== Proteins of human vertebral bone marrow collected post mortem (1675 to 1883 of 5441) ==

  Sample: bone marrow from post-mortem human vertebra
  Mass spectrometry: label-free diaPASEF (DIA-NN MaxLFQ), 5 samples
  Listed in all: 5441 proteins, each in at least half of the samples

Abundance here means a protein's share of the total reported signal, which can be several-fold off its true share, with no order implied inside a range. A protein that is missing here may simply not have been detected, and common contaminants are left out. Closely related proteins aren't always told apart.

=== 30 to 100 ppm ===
  AARS1
  ABCD3
  ABCF2
  ACAP2
  ACSS1
  ACTR1A
  ADD2
  ADGRG3
  AGA
  AGO2
  AHCTF1
  AHSA1
  ALDH3A2
  ANO10
  APAF1
  APEX1
  ARCN1
  ARGLU1
  ARHGAP15
  ARL6IP5
  ASB6
  ATAD3A
  ATL2
  ATP5MF
  B4GALT1
  BAG6
  BID
  C11orf68
  CALM1/CALM2/CALM3
  CBFB
  CCAR2
  CD74
  CLEC11A
  CLIC4
  CMTR1
  CNN2
  CNP
  COMMD10
  COMMD2
  COQ5
  COQ9
  CTNND1
  CYB5A
  DCTN2
  DHFR
  DIAPH2
  DNAJC13
  DOK1
  DPM1
  DPY19L3
  DYNC1I2
  EDC4
  EIF2A
  EIF4G1
  EIF5B
  ERCC2
  ESYT2
  ETF1
  FHOD1
  FKBP8
  FRMD4B
  GALNT7
  GATC
  GATM
  GIMAP4
  GMPPB
  GMPR2
  GNPDA1
  GPAA1
  GPR89A/GPR89B
  GPS1
  GTPBP1
  HARS2
  HBS1L
  HBZ
  HEBP1
  HFE
  HM13
  HMGB3
  HNRNPLL
  HSPG2
  HTRA1
  IARS2
  IFT27
  IGBP1
  IGHV6-1
  ILF3
  ITGB1
  ITGB3
  ITIH4
  KIF22
  L2HGDH
  LASP1
  LIG1
  LMF2
  LYPLA2
  MAP2K2
  MAPK3
  MAU2
  MB
  MBNL1
  MCCC2
  MCU
  MED1
  MFSD10
  MGMT
  MICAL1
  MINPP1
  MKRN2
  MPHOSPH8
  MYD88
  MYH2
  MYL9
  MYO1C
  NAA10
  NAA15
  NCBP1
  NCEH1
  NECAP2
  NIPSNAP3A
  PCTP
  PDHA1
  PFDN1
  PFDN2
  PFKM
  PGM1
  PIBF1
  PITPNM1
  PITRM1
  PLOD1
  PMPCA
  POLDIP2
  PPA2
  PRKAB1
  PRKAR2B
  PRMT5
  PSMD13
  PSMD9
  PTK2B
  PXN
  RAB31
  RAD17
  RAD21
  RAP2A/RAP2B/RAP2C
  RASGRP2
  RAVER1
  RBM33
  RER1
  RGS19
  RHEB
  RHOT2
  RIF1
  RNASEH2C
  RNF40
  RPA2
  RPL9
  RPRD1B
  RPS24
  RPS6KA3
  SAP18
  SDCBP
  SEC24B
  SERPINB9
  SERPINF1
  SF3B5
  SFXN1
  SH3BGRL
  SIAE
  SKIC8
  SLC25A20
  SMC2
  SNRNP40
  SNRPA
  SNRPD2
  SNX18
  SNX2
  SORL1
  SPC24
  SRCAP
  SRRM2
  SRSF5
  STK17B
  STK4
  STRN3
  SURF4
  TANGO2
  TARS3/TARS1
  TCERG1
  TGFBRAP1
  THYN1
  TOMM40
  TONSL
  TRA2B
  TRMT10C
  TSTD1
  TTC1
  TTC21B
  TUT7
  UBA2
  UBE2M
  UBE2S
  UGGT2/UGGT1
  USO1
  VAMP7
  VKORC1L1
  VPS16
  VPS18
  VPS33B
  YARS2